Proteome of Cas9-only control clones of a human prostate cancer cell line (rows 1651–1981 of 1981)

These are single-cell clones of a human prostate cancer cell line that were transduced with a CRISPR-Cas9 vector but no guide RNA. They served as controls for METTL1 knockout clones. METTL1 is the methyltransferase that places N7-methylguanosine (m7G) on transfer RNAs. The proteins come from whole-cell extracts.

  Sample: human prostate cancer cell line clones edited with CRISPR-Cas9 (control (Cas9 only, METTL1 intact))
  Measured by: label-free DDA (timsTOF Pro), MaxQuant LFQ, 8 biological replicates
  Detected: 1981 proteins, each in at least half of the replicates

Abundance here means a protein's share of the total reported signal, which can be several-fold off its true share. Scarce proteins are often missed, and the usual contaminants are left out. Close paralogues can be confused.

EPB41L2 (Band 4.1-like protein 2): 75 ppm, found in 6 of 8; ERCC6 (Chimeric ERCC6-PGBD3 protein): 75 ppm, found in 7 of 8; POLR2B (DNA-directed RNA polymerase II subunit RPB2): 75 ppm, found in 6 of 8; LENG1 (Leukocyte receptor cluster member 1): 75 ppm, found in 5 of 8; TOM1L1 (TOM1-like protein 1): 75 ppm, found in 5 of 8; NMD3 (60S ribosomal export protein NMD3): 75 ppm, found in 7 of 8; ZNF579 (Zinc finger protein 579): 74 ppm, found in 5 of 8; PRC1 (Protein regulator of cytokinesis 1): 74 ppm, found in 7 of 8; ATF6 (Cyclic AMP-dependent transcription factor ATF-6 alpha): 74 ppm, found in 7 of 8; NOC2L (Nucleolar complex protein 2 homolog): 74 ppm, found in 4 of 8; PHAX (Phosphorylated adapter RNA export protein): 73 ppm, found in 7 of 8; RGS2 (Regulator of G-protein signaling 2): 73 ppm, found in 6 of 8; AIP (AH receptor-interacting protein): 73 ppm, found in 4 of 8; SNRPD2 (Small nuclear ribonucleoprotein Sm D2): 73 ppm, found in 7 of 8; NUFIP2 (FMR1-interacting protein NUFIP2): 73 ppm, found in 6 of 8; ODF2 (Outer dense fiber protein 2): 72 ppm, found in 6 of 8.
YLPM1 (YLP motif-containing protein 1): 72 ppm, found in 6 of 8; UBA2 (SUMO-activating enzyme subunit 2): 72 ppm, found in 5 of 8; COL6A1 (Collagen alpha-1(VI) chain): 72 ppm; LZTS2 (Leucine zipper putative tumor suppressor 2): 72 ppm, found in 6 of 8; NOP53 (Ribosome biogenesis protein NOP53): 72 ppm, found in 5 of 8; CFL2 (Cofilin-2): 72 ppm, found in 5 of 8; MKRN1/MKRN4P (E3 ubiquitin-protein ligase makorin-1): 72 ppm, found in 6 of 8; BRD8 (Bromodomain-containing protein 8): 72 ppm, found in 6 of 8; BST2 (Bone marrow stromal antigen 2): 72 ppm, found in 7 of 8; BPNT1 (3'(2'),5'-bisphosphate nucleotidase 1): 72 ppm, found in 6 of 8; TTK (Dual specificity protein kinase TTK): 71 ppm, found in 5 of 8; METTL13 (eEF1A lysine and N-terminal methyltransferase): 71 ppm, found in 6 of 8; NCK1 (SH2/SH3 adapter protein NCK1): 70 ppm, found in 5 of 8; AMOTL2 (Angiomotin-like protein 2): 69 ppm, found in 7 of 8; CROCC (Rootletin): 69 ppm, found in 5 of 8; EIF1AX/EIF1AY (Eukaryotic translation initiation factor 1A, X-chromosomal): 69 ppm, found in 5 of 8.
BCL2L12 (Bcl-2-like protein 12): 69 ppm, found in 6 of 8; DAB2 (Disabled homolog 2): 68 ppm, found in 4 of 8; UBXN4 (UBX domain-containing protein 4): 68 ppm, found in 6 of 8; GSR (Glutathione reductase, mitochondrial): 68 ppm, found in 6 of 8; LARP4 (La-related protein 4): 68 ppm, found in 6 of 8; QKI (KH domain-containing RNA-binding protein QKI): 68 ppm, found in 5 of 8; SAE1 (SUMO-activating enzyme subunit 1): 68 ppm, found in 6 of 8; PDCD10 (Programmed cell death protein 10): 68 ppm, found in 6 of 8; POLR1G (DNA-directed RNA polymerase I subunit RPA34): 67 ppm, found in 4 of 8; PTPN11 (Tyrosine-protein phosphatase non-receptor type 11): 67 ppm, found in 6 of 8; SOX9 (Transcription factor SOX-9): 67 ppm; SCP2 (Sterol carrier protein 2): 67 ppm, found in 6 of 8; CHLSN (Protein cholesin): 67 ppm, found in 4 of 8; ZFPL1 (Zinc finger protein-like 1): 67 ppm, found in 5 of 8; NUP107 (Nuclear pore complex protein Nup107): 67 ppm, found in 6 of 8; ATL3 (Atlastin-3): 67 ppm.
ERP44 (Endoplasmic reticulum resident protein 44): 67 ppm, found in 4 of 8; CRK (Adapter molecule crk): 66 ppm, found in 5 of 8; ECD (Protein ecdysoneless homolog): 66 ppm, found in 7 of 8; FAM168A (Protein FAM168A): 66 ppm, found in 5 of 8; GNL2 (Nucleolar GTP-binding protein 2): 66 ppm, found in 5 of 8; RSBN1L (Lysine-specific demethylase RSBN1L): 66 ppm, found in 5 of 8; DNM1L (Dynamin-1-like protein): 66 ppm, found in 7 of 8; IGF2BP3 (Insulin-like growth factor 2 mRNA-binding protein 3): 66 ppm; HACD3 (Very-long-chain (3R)-3-hydroxyacyl-CoA dehydratase 3): 66 ppm, found in 7 of 8; POGZ (Pogo transposable element with ZNF domain): 66 ppm, found in 5 of 8; IGBP1 (Immunoglobulin-binding protein 1): 65 ppm, found in 5 of 8; CTU1 (Cytoplasmic tRNA 2-thiolation protein 1): 65 ppm, found in 5 of 8; ATP6V1B2/ATP6V1B1 (V-type proton ATPase subunit B, brain isoform): 65 ppm, found in 6 of 8; PPP1R2/PPP1R2B (Protein phosphatase inhibitor 2): 65 ppm, found in 5 of 8; RELA (Transcription factor p65): 65 ppm, found in 6 of 8; MRPL4 (Large ribosomal subunit protein uL4m): 65 ppm, found in 6 of 8.
G3BP2 (Ras GTPase-activating protein-binding protein 2): 64 ppm, found in 7 of 8; HK2 (Hexokinase-2): 64 ppm, found in 7 of 8; RCN2 (Reticulocalbin-2): 64 ppm, found in 6 of 8; CYRIB (CYFIP-related Rac1 interactor B): 64 ppm, found in 6 of 8; JUND (Transcription factor JunD): 64 ppm, found in 5 of 8; MPHOSPH10 (U3 small nucleolar ribonucleoprotein protein MPP10): 64 ppm, found in 5 of 8; WDR5 (WD repeat-containing protein 5): 63 ppm, found in 6 of 8; ACSL4 (Long-chain-fatty-acid--CoA ligase 4): 63 ppm, found in 6 of 8; SYF2 (Pre-mRNA-splicing factor SYF2): 63 ppm, found in 6 of 8; NDUFA10 (NADH dehydrogenase [ubiquinone] 1 alpha subcomplex subunit 10, mitochondrial): 63 ppm, found in 6 of 8; TOPORS (E3 ubiquitin-protein ligase Topors): 63 ppm, found in 7 of 8; SEPTIN1 (Septin-1): 62 ppm, found in 5 of 8; PYM1 (Partner of Y14 and mago): 62 ppm, found in 6 of 8; PBXIP1 (Pre-B-cell leukemia transcription factor-interacting protein 1): 62 ppm, found in 4 of 8; HTRA1 (Serine protease HTRA1): 61 ppm, found in 7 of 8; KIF22 (Kinesin-like protein KIF22): 61 ppm, found in 5 of 8.
KDM1A (Lysine-specific histone demethylase 1A): 61 ppm; ZFP36L1 (mRNA decay activator protein ZFP36L1): 61 ppm, found in 6 of 8; DUS2 (tRNA-dihydrouridine(20) synthase [NAD(P)+]-like): 61 ppm, found in 5 of 8; BUD23 (18S rRNA (guanine-N(7))-methyltransferase): 60 ppm, found in 6 of 8; EMC2 (ER membrane protein complex subunit 2): 60 ppm, found in 6 of 8; HOMER3 (Homer protein homolog 3): 60 ppm, found in 4 of 8; NHERF2 (Na(+)/H(+) exchange regulatory cofactor NHE-RF2): 59 ppm, found in 6 of 8; RMDN1 (Regulator of microtubule dynamics protein 1): 59 ppm, found in 6 of 8; FBXO5 (F-box only protein 5): 59 ppm, found in 4 of 8; ZC3H11A (Zinc finger CCCH domain-containing protein 11A): 59 ppm, found in 5 of 8; CTPS1 (CTP synthase 1): 59 ppm, found in 5 of 8; TCP11L2 (T-complex protein 11-like protein 2): 59 ppm, found in 6 of 8; RBM25 (RNA-binding protein 25): 59 ppm, found in 6 of 8; PPP1CC (Serine/threonine-protein phosphatase PP1-gamma catalytic subunit): 59 ppm, found in 5 of 8; GOLIM4 (Golgi integral membrane protein 4): 59 ppm, found in 6 of 8; NDUFAB1 (Acyl carrier protein, mitochondrial): 58 ppm, found in 7 of 8.
ABI3BP (Target of Nesh-SH3): 58 ppm, found in 7 of 8; GOLGA3 (Golgin subfamily A member 3): 58 ppm, found in 5 of 8; CUX1 (Protein CASP): 58 ppm, found in 7 of 8; MISP (Mitotic interactor and substrate of PLK1): 58 ppm, found in 7 of 8; SMAD1/SMAD3/SMAD5/… (Mothers against decapentaplegic homolog 1): 58 ppm, found in 5 of 8; OSBPL10 (Oxysterol-binding protein-related protein 10): 58 ppm, found in 4 of 8; CLPB (Mitochondrial disaggregase): 58 ppm, found in 5 of 8; SMARCA1 (SWI/SNF-related matrix-associated actin-dependent regulator of chromatin subfamily A member 1): 58 ppm, found in 5 of 8; ZFP1 (Zinc finger protein 1 homolog): 58 ppm, found in 5 of 8; NR2F1 (COUP transcription factor 1): 57 ppm, found in 4 of 8; DNAJC11 (DnaJ homolog subfamily C member 11): 57 ppm, found in 4 of 8; DIS3 (Exosome complex exonuclease RRP44): 57 ppm, found in 7 of 8; BLVRB (Flavin reductase (NADPH)): 57 ppm, found in 6 of 8; IARS1 (Isoleucine--tRNA ligase, cytoplasmic): 57 ppm, found in 7 of 8; SMARCE1 (SWI/SNF-related matrix-associated actin-dependent regulator of chromatin subfamily E member 1): 57 ppm, found in 6 of 8; HECTD1 (E3 ubiquitin-protein ligase HECTD1): 57 ppm, found in 4 of 8.
DPYSL3 (Dihydropyrimidinase-related protein 3): 57 ppm, found in 6 of 8; MTNAP1 (Mitochondrial nucleoid-associated protein 1): 57 ppm, found in 5 of 8; STMN3 (Stathmin-3): 56 ppm, found in 5 of 8; CD46 (Membrane cofactor protein): 56 ppm, found in 6 of 8; MVP (Major vault protein): 56 ppm, found in 6 of 8; RFX1 (MHC class II regulatory factor RFX1): 56 ppm, found in 6 of 8; PURA (Transcriptional activator protein Pur-alpha): 56 ppm, found in 4 of 8; RTF2 (Replication termination factor 2): 56 ppm, found in 4 of 8; NELFE (Negative elongation factor E): 56 ppm, found in 5 of 8; NUP133 (Nuclear pore complex protein Nup133): 55 ppm, found in 4 of 8; TJP1 (Tight junction protein 1): 55 ppm, found in 4 of 8; SNX9 (Sorting nexin-9): 55 ppm, found in 6 of 8; NDUFS8 (NADH dehydrogenase [ubiquinone] iron-sulfur protein 8, mitochondrial): 55 ppm, found in 6 of 8; RBFOX2/RBFOX1/RBFOX3 (RNA binding protein fox-1 homolog 2): 55 ppm, found in 6 of 8; KLF4 (Krueppel-like factor 4): 55 ppm, found in 6 of 8; TCEAL4 (Transcription elongation factor A protein-like 4): 55 ppm, found in 6 of 8.
ANTXR2 (Anthrax toxin receptor 2): 55 ppm, found in 4 of 8; ERO1A (ERO1-like protein alpha): 55 ppm, found in 6 of 8; INF2 (Inverted formin-2): 55 ppm, found in 6 of 8; NELFA (Negative elongation factor A): 54 ppm, found in 5 of 8; VTI1B (Vesicle transport through interaction with t-SNAREs homolog 1B): 54 ppm, found in 7 of 8; CCDC47 (PAT complex subunit CCDC47): 54 ppm, found in 5 of 8; FAM83D (Protein FAM83D): 54 ppm, found in 5 of 8; LAMB3 (Laminin subunit beta-3): 54 ppm, found in 6 of 8; SRP14 (Signal recognition particle 14 kDa protein): 54 ppm, found in 6 of 8; NFKBIA (NF-kappa-B inhibitor alpha): 54 ppm, found in 4 of 8; TXLNG (Gamma-taxilin): 54 ppm, found in 6 of 8; SUB1 (Activated RNA polymerase II transcriptional coactivator p15): 53 ppm, found in 4 of 8; IL13RA2 (Interleukin-13 receptor subunit alpha-2): 53 ppm, found in 4 of 8; UTP11 (Probable U3 small nucleolar RNA-associated protein 11): 53 ppm, found in 6 of 8; BIRC6 (Dual E2 ubiquitin-conjugating enzyme/E3 ubiquitin-protein ligase BIRC6): 53 ppm, found in 6 of 8; IQGAP2 (Ras GTPase-activating-like protein IQGAP2): 53 ppm, found in 6 of 8.
RBM12B (RNA-binding protein 12B): 52 ppm, found in 5 of 8; PPM1G (Protein phosphatase 1G): 52 ppm, found in 7 of 8; PKP3 (Plakophilin-3): 52 ppm, found in 4 of 8; B2M (Beta-2-microglobulin): 51 ppm; DPF2 (Zinc finger protein ubi-d4): 51 ppm, found in 4 of 8; PBDC1 (Protein PBDC1): 51 ppm, found in 6 of 8; NAA30 (N-alpha-acetyltransferase 30): 51 ppm, found in 6 of 8; RNF40 (E3 ubiquitin-protein ligase BRE1B): 51 ppm, found in 5 of 8; THOC3 (THO complex subunit 3): 51 ppm, found in 4 of 8; GPHN (Gephyrin): 51 ppm, found in 5 of 8; PARG (Poly(ADP-ribose) glycohydrolase): 51 ppm, found in 5 of 8; FAHD2A/FAHD2B (Oxaloacetate tautomerase FAHD2A, mitochondrial): 51 ppm, found in 5 of 8; ARHGAP29 (Rho GTPase-activating protein 29): 51 ppm, found in 7 of 8; SNX17 (Sorting nexin-17): 50 ppm, found in 6 of 8; GOLM1 (Golgi membrane protein 1): 50 ppm, found in 5 of 8; ACAD8 (Isobutyryl-CoA dehydrogenase, mitochondrial): 50 ppm, found in 6 of 8.
NDUFA8 (NADH dehydrogenase [ubiquinone] 1 alpha subcomplex subunit 8): 50 ppm, found in 5 of 8; SCAF4 (SR-related and CTD-associated factor 4): 50 ppm, found in 5 of 8; DTX3L (E3 ubiquitin-protein ligase DTX3L): 49 ppm, found in 7 of 8; PSMD10 (26S proteasome non-ATPase regulatory subunit 10): 49 ppm, found in 7 of 8; AKAP1 (A-kinase anchor protein 1, mitochondrial): 49 ppm, found in 5 of 8; MAGEA3/MAGEA2 (Melanoma-associated antigen 3): 48 ppm, found in 6 of 8; SDC4 (Syndecan-4): 48 ppm, found in 4 of 8; PEPD (Xaa-Pro dipeptidase): 48 ppm; LAMA5 (Laminin subunit alpha-5): 48 ppm, found in 7 of 8; EPN1 (Epsin-1): 48 ppm, found in 5 of 8; NAMPT (Nicotinamide phosphoribosyltransferase): 48 ppm, found in 6 of 8; RFC2 (Replication factor C subunit 2): 48 ppm, found in 5 of 8; ACTR1A/ACTR1B (Alpha-centractin): 47 ppm, found in 5 of 8; MRPL38 (Large ribosomal subunit protein mL38): 47 ppm, found in 5 of 8; NT5E (5'-nucleotidase): 47 ppm, found in 4 of 8; RAI14 (Ankycorbin): 47 ppm, found in 6 of 8.
ADPRS (ADP-ribosylhydrolase ARH3): 47 ppm, found in 6 of 8; H2AZ2/H2AZ1 (Histone H2A.V): 47 ppm, found in 4 of 8; ZW10 (Centromere/kinetochore protein zw10 homolog): 46 ppm, found in 6 of 8; HOXB13 (Homeobox protein Hox-B13): 46 ppm, found in 5 of 8; INO80B (INO80 complex subunit B): 46 ppm, found in 4 of 8; SNRPC (U1 small nuclear ribonucleoprotein C): 46 ppm, found in 4 of 8; TPP2 (Tripeptidyl-peptidase 2): 46 ppm, found in 4 of 8; KCTD10 (BTB/POZ domain-containing adapter for CUL3-mediated RhoA degradation protein 3): 46 ppm, found in 4 of 8; MYCBP (c-Myc-binding protein): 45 ppm, found in 5 of 8; FAM98A (Protein FAM98A): 45 ppm, found in 6 of 8; FOXK1 (Forkhead box protein K1): 45 ppm, found in 6 of 8; PTPRS (Receptor-type tyrosine-protein phosphatase S): 44 ppm, found in 5 of 8; IFI16/PYHIN1 (Gamma-interferon-inducible protein 16): 44 ppm, found in 6 of 8; EP400/EP400P1 (E1A-binding protein p400): 44 ppm, found in 5 of 8; TP53BP1 (TP53-binding protein 1): 44 ppm, found in 6 of 8; MTHFD2 (Bifunctional methylenetetrahydrofolate dehydrogenase/cyclohydrolase, mitochondrial): 44 ppm, found in 5 of 8.
AKR7A2 (Aflatoxin B1 aldehyde reductase member 2): 44 ppm, found in 4 of 8; TRIOBP (TRIO and F-actin-binding protein): 44 ppm, found in 6 of 8; TRAFD1 (TRAF-type zinc finger domain-containing protein 1): 44 ppm, found in 7 of 8; SAMD9 (Sterile alpha motif domain-containing protein 9): 44 ppm, found in 7 of 8; U2AF1/U2AF1L4 (Splicing factor U2AF 35 kDa subunit): 44 ppm, found in 5 of 8; GORASP2 (Golgi reassembly-stacking protein 2): 43 ppm, found in 6 of 8; CACTIN (Splicing factor Cactin): 43 ppm, found in 6 of 8; PITRM1 (Presequence protease, mitochondrial): 43 ppm, found in 4 of 8; EID2 (EP300-interacting inhibitor of differentiation 2): 43 ppm, found in 5 of 8; TJP2 (Tight junction protein 2): 42 ppm, found in 5 of 8; EIF2B4 (Translation initiation factor eIF2B subunit delta): 42 ppm, found in 6 of 8; SP1 (Transcription factor Sp1): 42 ppm, found in 6 of 8; ATP6V1F (V-type proton ATPase subunit F): 42 ppm, found in 4 of 8; SEC24B (Protein transport protein Sec24B): 41 ppm, found in 4 of 8; CWC15 (Spliceosome-associated protein CWC15 homolog): 41 ppm, found in 5 of 8; ZNF638 (Zinc finger protein 638): 41 ppm, found in 5 of 8.
DYNLRB1/DYNLRB2 (Dynein light chain roadblock-type 1): 41 ppm, found in 5 of 8; NOLC1 (Nucleolar and coiled-body phosphoprotein 1): 41 ppm, found in 6 of 8; YME1L1 (ATP-dependent zinc metalloprotease YME1L1): 40 ppm, found in 4 of 8; RNF214 (RING finger protein 214): 40 ppm, found in 6 of 8; CDT1 (DNA replication factor Cdt1): 40 ppm, found in 4 of 8; ZMYM3 (Zinc finger MYM-type protein 3): 40 ppm, found in 5 of 8; PHLDA1 (Pleckstrin homology-like domain family A member 1): 39 ppm, found in 4 of 8; ZC3H13 (Zinc finger CCCH domain-containing protein 13): 39 ppm, found in 6 of 8; XPOT (Exportin-T): 39 ppm, found in 5 of 8; GRIPAP1 (GRIP1-associated protein 1): 38 ppm; DNAJB4 (DnaJ homolog subfamily B member 4): 38 ppm, found in 4 of 8; IRF3 (Interferon regulatory factor 3): 38 ppm, found in 4 of 8; MAP7D1 (MAP7 domain-containing protein 1): 38 ppm, found in 5 of 8; NCAPD2 (Condensin complex subunit 1): 38 ppm, found in 4 of 8; RBM19 (Probable RNA-binding protein 19): 37 ppm, found in 6 of 8; BCAR1 (Breast cancer anti-estrogen resistance protein 1): 37 ppm, found in 4 of 8.
ASAH1 (Acid ceramidase): 37 ppm, found in 4 of 8; MSANTD2 (Myb/SANT-like DNA-binding domain-containing protein 2): 37 ppm, found in 5 of 8; DUSP6 (Dual specificity protein phosphatase 6): 36 ppm, found in 4 of 8; NAE1 (NEDD8-activating enzyme E1 regulatory subunit): 36 ppm, found in 7 of 8; STX5 (Syntaxin-5): 36 ppm, found in 4 of 8; SUGP2 (SURP and G-patch domain-containing protein 2): 36 ppm, found in 4 of 8; ATP6V1E1/ATP6V1E2 (V-type proton ATPase subunit E 1): 36 ppm, found in 4 of 8; TNXB (Tenascin-X): 36 ppm, found in 7 of 8; NUCB2 (Nucleobindin-2): 35 ppm, found in 4 of 8; ZCCHC17 (Zinc finger CCHC domain-containing protein 17): 35 ppm, found in 5 of 8; PLAU (Urokinase-type plasminogen activator): 35 ppm, found in 6 of 8; CMC1 (COX assembly mitochondrial protein homolog): 34 ppm, found in 5 of 8; TUBGCP2 (Gamma-tubulin complex component 2): 34 ppm, found in 6 of 8; ZNF354A/ZNF354B (Zinc finger protein 354A): 34 ppm, found in 6 of 8; KTN1 (Kinectin): 34 ppm, found in 5 of 8; NVL (Nuclear valosin-containing protein-like): 34 ppm, found in 4 of 8.
NOL4L (Nucleolar protein 4-like): 33 ppm, found in 7 of 8; CARD19 (Caspase recruitment domain-containing protein 19): 33 ppm, found in 5 of 8; MIB1 (E3 ubiquitin-protein ligase MIB1): 33 ppm, found in 5 of 8; GPD2 (Glycerol-3-phosphate dehydrogenase, mitochondrial): 33 ppm; NUP54 (Nucleoporin p54): 32 ppm, found in 5 of 8; TMED2 (Transmembrane emp24 domain-containing protein 2): 32 ppm, found in 6 of 8; EVPL (Envoplakin): 32 ppm, found in 4 of 8; TP53BP2 (Apoptosis-stimulating of p53 protein 2): 32 ppm, found in 4 of 8; RBM10 (RNA-binding protein 10): 32 ppm, found in 4 of 8; MYBBP1A (Myb-binding protein 1A): 31 ppm, found in 5 of 8; PCSK1N (ProSAAS): 31 ppm, found in 6 of 8; DNAJC12 (DnaJ homolog subfamily C member 12): 31 ppm, found in 4 of 8; USP39 (Ubiquitin carboxyl-terminal hydrolase 39): 31 ppm, found in 4 of 8; SCEL (Sciellin): 31 ppm, found in 5 of 8; RPRD2 (Regulation of nuclear pre-mRNA domain-containing protein 2): 31 ppm, found in 5 of 8; PCYT1A (Choline-phosphate cytidylyltransferase A): 30 ppm, found in 4 of 8.
PPP6C (Serine/threonine-protein phosphatase 6 catalytic subunit): 30 ppm, found in 4 of 8; FIGNL1/VPS4A/VPS4B (Fidgetin-like protein 1): 30 ppm, found in 5 of 8; PLOD3 (Multifunctional procollagen lysine hydroxylase and glycosyltransferase LH3): 30 ppm, found in 5 of 8; RBBP5 (Retinoblastoma-binding protein 5): 30 ppm, found in 5 of 8; SF3B3 (Splicing factor 3B subunit 3): 30 ppm, found in 7 of 8; UBR5 (E3 ubiquitin-protein ligase UBR5): 30 ppm, found in 5 of 8; PROCR (Endothelial protein C receptor): 30 ppm, found in 5 of 8; DDX49 (Probable ATP-dependent RNA helicase DDX49): 29 ppm, found in 7 of 8; TRIM11 (E3 ubiquitin-protein ligase TRIM11): 29 ppm, found in 4 of 8; NGLY1 (Peptide-N(4)-(N-acetyl-beta-glucosaminyl)asparagine amidase): 29 ppm, found in 5 of 8; PEF1 (Peflin): 29 ppm, found in 6 of 8; USP11 (Ubiquitin carboxyl-terminal hydrolase 11): 28 ppm, found in 4 of 8; SLCO4A1 (Solute carrier organic anion transporter family member 4A1): 28 ppm, found in 4 of 8; CHMP1A (Charged multivesicular body protein 1a): 28 ppm, found in 6 of 8; VTA1 (Vacuolar protein sorting-associated protein VTA1 homolog): 28 ppm, found in 4 of 8; CTDP1 (RNA polymerase II subunit A C-terminal domain phosphatase): 28 ppm, found in 6 of 8.
NEDD4L (E3 ubiquitin-protein ligase NEDD4-like): 27 ppm, found in 4 of 8; ATP5MF (ATP synthase F(0) complex subunit f, mitochondrial): 27 ppm, found in 5 of 8; NMI (N-myc-interactor): 27 ppm, found in 5 of 8; TRIM27 (Zinc finger protein RFP): 27 ppm, found in 4 of 8; NPLOC4 (Nuclear protein localization protein 4 homolog): 26 ppm, found in 4 of 8; HAL (Histidine ammonia-lyase): 26 ppm, found in 4 of 8; SIN3B (Paired amphipathic helix protein Sin3b): 26 ppm, found in 5 of 8; GNL3 (Guanine nucleotide-binding protein-like 3): 26 ppm, found in 6 of 8; VPS28 (Vacuolar protein sorting-associated protein 28 homolog): 25 ppm, found in 4 of 8; SYBU (Syntabulin): 25 ppm, found in 5 of 8; MAVS (Mitochondrial antiviral-signaling protein): 25 ppm, found in 5 of 8; ABLIM3 (Actin-binding LIM protein 3): 25 ppm, found in 5 of 8; TNS4 (Tensin-4): 25 ppm, found in 5 of 8; PPHLN1 (Periphilin-1): 25 ppm, found in 4 of 8; EEF1E1 (Eukaryotic translation elongation factor 1 epsilon-1): 25 ppm, found in 4 of 8; KAT6B (Histone acetyltransferase KAT6B): 25 ppm, found in 5 of 8.
NR2C1 (Nuclear receptor subfamily 2 group C member 1): 24 ppm, found in 4 of 8; CRTAP (Cartilage-associated protein): 24 ppm, found in 4 of 8; VAPA (Vesicle-associated membrane protein-associated protein A): 24 ppm, found in 5 of 8; CIP2A (Protein CIP2A): 24 ppm, found in 5 of 8; CENPE (Centromere-associated protein E): 24 ppm, found in 5 of 8; XPO1 (Exportin-1): 23 ppm, found in 5 of 8; BRD4 (Bromodomain-containing protein 4): 23 ppm, found in 5 of 8; EZH2 (Histone-lysine N-methyltransferase EZH2): 23 ppm, found in 4 of 8; RASSF8 (Ras association domain-containing protein 8): 23 ppm, found in 4 of 8; WDHD1 (WD repeat and HMG-box DNA-binding protein 1): 22 ppm, found in 4 of 8; INTS3 (Integrator complex subunit 3): 22 ppm, found in 4 of 8; CBX4 (E3 SUMO-protein ligase CBX4): 22 ppm, found in 4 of 8; COIL (Coilin): 22 ppm, found in 4 of 8; EIF2D (Eukaryotic translation initiation factor 2D): 22 ppm, found in 5 of 8; ZFC3H1 (Zinc finger C3H1 domain-containing protein): 21 ppm, found in 4 of 8; TXNDC9 (Thioredoxin domain-containing protein 9): 21 ppm, found in 4 of 8.
CRABP2 (Cellular retinoic acid-binding protein 2): 21 ppm, found in 4 of 8; SEH1L (Nucleoporin SEH1): 21 ppm, found in 4 of 8; FDPS (Farnesyl pyrophosphate synthase): 21 ppm, found in 4 of 8; PAFAH1B2 (Platelet-activating factor acetylhydrolase IB subunit alpha2): 20 ppm, found in 5 of 8; DAP3 (Small ribosomal subunit protein mS29): 20 ppm, found in 4 of 8; SLC4A1AP (Kanadaptin): 20 ppm, found in 4 of 8; CPSF1 (Cleavage and polyadenylation specificity factor subunit 1): 20 ppm, found in 4 of 8; HIPK1/HIPK2 (Homeodomain-interacting protein kinase 1): 19 ppm, found in 4 of 8; HUWE1 (E3 ubiquitin-protein ligase HUWE1): 19 ppm, found in 4 of 8; NPNT (Nephronectin): 18 ppm, found in 4 of 8; RPS20 (Small ribosomal subunit protein uS10): 17 ppm, found in 5 of 8; ENO2 (Gamma-enolase): 17 ppm, found in 4 of 8; GLYR1 (Cytokine-like nuclear factor N-PAC): 16 ppm, found in 5 of 8; SAPCD2 (Suppressor APC domain-containing protein 2): 16 ppm, found in 5 of 8; IFIT1 (Antiviral innate immune response effector IFIT1): 15 ppm, found in 4 of 8; HMGN5 (High mobility group nucleosome-binding domain-containing protein 5): 15 ppm, found in 4 of 8.
ATXN2 (Ataxin-2): 14 ppm, found in 4 of 8; ZNF644 (Zinc finger protein 644): 13 ppm, found in 4 of 8; ZFAND1 (AN1-type zinc finger protein 1): 13 ppm, found in 4 of 8; TNFRSF10B (Tumor necrosis factor receptor superfamily member 10B): 13 ppm, found in 4 of 8; HEXB (Beta-hexosaminidase subunit beta): 12 ppm, found in 4 of 8; SERPINA12 (Serpin A12): 12 ppm, found in 4 of 8; MRPS35 (Small ribosomal subunit protein mS35): 12 ppm, found in 5 of 8; ATP6AP2 (Renin receptor): 11 ppm, found in 4 of 8; KRT7 (Keratin, type II cytoskeletal 7): 9.9 ppm, found in 4 of 8; MED10 (Mediator of RNA polymerase II transcription subunit 10): 5 ppm, found in 4 of 8; EIF3K (Eukaryotic translation initiation factor 3 subunit K): 4.4 ppm, found in 5 of 8.